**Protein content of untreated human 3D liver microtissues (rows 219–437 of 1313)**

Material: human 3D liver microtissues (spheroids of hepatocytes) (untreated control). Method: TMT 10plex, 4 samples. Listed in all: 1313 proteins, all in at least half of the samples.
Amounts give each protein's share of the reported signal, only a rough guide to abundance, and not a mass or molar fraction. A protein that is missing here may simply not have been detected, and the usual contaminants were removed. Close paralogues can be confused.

  Q59GM9, Alpha-1,4 glucan phosphorylase: 0.11%
  PHGDH: 0.11%
  C3: 0.11%
  FGB: 0.11%
  MAOB: 0.11%
  SULT2A1: 0.11%
  CRYZ: 0.11%
  ATP5F1C: 0.11%
  LAP3: 0.11%
  NAMPT: 0.11%
  TCP1: 0.11%
  YWHAG: 0.11%
  RPS13: 0.11%
  HNRNPM: 0.11%
  AK2: 0.11%
  YARS1: 0.11%
  B2R761, cDNA, FLJ93299, highly similar to Homo sapiens sterol carrier protein 2 (SCP2), mRNA: 0.11%
  HPD: 0.1%
  EPHX2: 0.1%
  ALDH3A2: 0.1%
  UQCRC2: 0.1%
  TPI1: 0.1%
  MTHFD1: 0.1%
  DAK: 0.1%
  B4DHQ3, Phosphoserine aminotransferase: 0.1%
  SHMT2: 0.1%
  RPSA: 0.1%
  B4DWB5, cDNA FLJ53931, highly similar to Bifunctional 3'-phosphoadenosine5'-phosphosulfate synthetase 2: 0.1%
  EPRS1: 0.1%
  NADK2: 0.099%
  A0A1U9X9A1, Valine--tRNA ligase: 0.099%
  RPS11: 0.098%
  HMGCL: 0.098%
  RPL8: 0.098%
  APMAP: 0.096%
  COPB1: 0.096%
  AP2B1: 0.096%
  LASP1: 0.095%
  CANX: 0.095%
  ACSM2A: 0.095%
  CBR1: 0.095%
  HRSP12: 0.095%
  RACK1: 0.095%
  COPA: 0.095%
  SARS: 0.094%
  SLC25A1: 0.094%
  ADH6: 0.094%
  TXNRD1: 0.093%
  USO1: 0.093%
  SLC25A3: 0.093%
  DDOST: 0.092%
  HADH: 0.092%
  TUBA4A: 0.092%
  H2AC20: 0.092%
  NNMT: 0.092%
  NARS1: 0.092%
  PRDX3: 0.091%
  TXNDC5: 0.091%
  VDAC2: 0.091%
  CYB5R3: 0.091%
  ALDH6A1: 0.091%
  SOD1: 0.09%
  RPLP2: 0.089%
  B4DJQ5, cDNA FLJ59211, highly similar to Glucosidase 2 subunit beta: 0.089%
  UBE1L2: 0.089%
  ARF4: 0.089%
  DCXR: 0.088%
  RPL10A: 0.087%
  TXN: 0.087%
  RAB7A: 0.087%
  PSMC6: 0.086%
  LCP1: 0.086%
  PSMA4: 0.086%
  A8K455, S-adenosylmethionine synthase: 0.085%
  PSMC3: 0.085%
  APOA1: 0.084%
  B7Z6L0, Annexin: 0.084%
  HEL-S-100n: 0.084%
  RPL21: 0.084%
  A8K690, cDNA FLJ76863, highly similar to Homo sapiens stress-induced-phosphoprotein 1 (Hsp70/Hsp90-organizing protein) (STIP1), mRNA: 0.084%
  LMAN1: 0.084%
  LDHB: 0.083%
  ARG1: 0.083%
  ENTPD5: 0.083%
  UBE2L3: 0.082%
  HEL-S-275: 0.082%
  MYH14: 0.081%
  COPB2: 0.081%
  PA2G4: 0.081%
  RBMX: 0.08%
  PSMD11: 0.08%
  SEC31A: 0.08%
  BCAP31: 0.079%
  VAT1: 0.079%
  EEF1B2: 0.079%
  PCYOX1: 0.079%
  HEL-S-265: 0.078%
  HP: 0.078%
  RPL10: 0.078%
  EEF1D: 0.077%
  CYP2C8: 0.077%
  DLD: 0.077%
  RPL23A: 0.077%
  ALDH9A1: 0.077%
  ACAA1: 0.076%
  Q59E93, Aminopeptidase: 0.076%
  RTN4: 0.076%
  AKR1A1: 0.076%
  AK3: 0.076%
  TUBB4B: 0.076%
  SUCLG1: 0.076%
  ESD: 0.075%
  RPS24: 0.075%
  B4DPF0, cDNA FLJ54604, highly similar to Betaine--homocysteine S-methyltransferase: 0.074%
  ARPC2: 0.074%
  ACSS2: 0.074%
  B2RD36, Carboxymethylenebutenolidase homolog: 0.074%
  PSMD12: 0.074%
  RAN: 0.073%
  RPL12: 0.073%
  ATP2A2: 0.073%
  HSD17B11: 0.073%
  B3KS79, cDNA FLJ35730 fis, clone TESTI2003131, highly similar to ALPHA-1-ANTICHYMOTRYPSIN: 0.073%
  B2R4D8, 60S ribosomal protein L27: 0.073%
  HEL-S-69: 0.072%
  ACADSB: 0.072%
  RPL32: 0.071%
  HEXB: 0.071%
  RPL36: 0.071%
  RPS18: 0.071%
  SORD: 0.071%
  PRDX5: 0.071%
  YWHAZ: 0.07%
  A0A140VJL0, 3-hydroxyisobutyryl-CoA hydrolase, mitochondrial: 0.07%
  DARS1: 0.07%
  TAGLN2: 0.07%
  NIT2: 0.07%
  ACSL5: 0.07%
  ADH1C: 0.07%
  HEL-S-276: 0.069%
  A8K7F6, cDNA FLJ78244, highly similar to Homo sapiens eukaryotic translation initiation factor 4A, isoform 1 (EIF4A1), mRNA: 0.069%
  CTTN: 0.069%
  ANP32A: 0.068%
  A0A140VJS3, Testicular tissue protein Li 149: 0.067%
  B2R983, cDNA, FLJ94267, highly similar to Homo sapiens glutathione S-transferase omega 1 (GSTO1), mRNA: 0.067%
  B3KMV5, cDNA FLJ12728 fis, clone NT2RP2000040, highly similar to Protein FAM62A: 0.067%
  SEPTIN2: 0.067%
  hCG_2005638: 0.067%
  ALDH7A1: 0.067%
  RDX: 0.067%
  EIF5A: 0.067%
  ALDH5A1: 0.067%
  GALK1: 0.067%
  SLC25A20: 0.066%
  HARS1: 0.066%
  PSMD1: 0.066%
  GARS1: 0.065%
  DHX9: 0.065%
  B2R4C0, 60S ribosomal protein L18a: 0.065%
  ERO1A: 0.065%
  ACADS: 0.065%
  Q5U000, Cathepsin Z: 0.064%
  GFPT1: 0.063%
  GNAS: 0.063%
  ACADM: 0.063%
  STBD1: 0.063%
  ST13: 0.063%
  PTBP1: 0.062%
  XRCC5: 0.062%
  EIF4G1: 0.062%
  LACTB: 0.062%
  RDH16: 0.062%
  RPL29: 0.062%
  HEL-S-67p: 0.061%
  CYB5A: 0.061%
  H6PD: 0.061%
  PRDX4: 0.061%
  SDHA: 0.06%
  eIF3a: 0.06%
  GSN: 0.06%
  A8K3H8, cDNA FLJ77680, highly similar to Homo sapiens protein phosphatase 2 (formerly 2A), regulatory subunit A (PR 65), alpha isoform (PPP2R1A), mRNA: 0.06%
  DDAH1: 0.06%
  HEL-75: 0.06%
  HSD17B2: 0.06%
  H1-0: 0.06%
  SELENBP1: 0.059%
  B2R9U2, Peptidylprolyl isomerase: 0.059%
  GSTK1: 0.059%
  A8K8D9, Glucose-6-phosphate 1-dehydrogenase: 0.059%
  RPS6: 0.059%
  HSD17B12: 0.059%
  CYCS: 0.059%
  SPTBN4: 0.058%
  A8K4Q9, hexokinase: 0.058%
  RTCB: 0.058%
  REEP5: 0.058%
  B2R9S4, cDNA, FLJ94534, highly similar to Homo sapiens capping protein (actin filament), gelsolin-like(CAPG), mRNA: 0.058%
  ARHGDIA: 0.058%
  PSMB3: 0.058%
  B4DWA6, cDNA FLJ60094, highly similar to F-actin capping protein subunit beta: 0.058%
  EIF3E: 0.057%
  A0A109NGN6, Proteasome subunit alpha type: 0.057%
  PCCA: 0.057%
  RPL13: 0.057%
  ERP29: 0.057%
  PCBP2: 0.056%
  SLC25A5: 0.056%
  A8K3A8, cDNA FLJ75085, highly similar to Homo sapiens glutaminyl-tRNA synthetase (QARS), mRNA: 0.056%
  YWHAB: 0.056%
  PLS3: 0.056%
  RPL27A: 0.055%
  B2R6X2, Beta-glucuronidase: 0.055%
  SEC22B: 0.055%
  PLIN3: 0.054%
  RPS8: 0.054%
  VIL1: 0.054%
  A8KAH7, cDNA FLJ75444, highly similar to Homo sapiens protein kinase, cAMP-dependent, regulatory, type II, alpha (PRKAR2A), mRNA: 0.054%
  CBSL: 0.054%
  NANS: 0.054%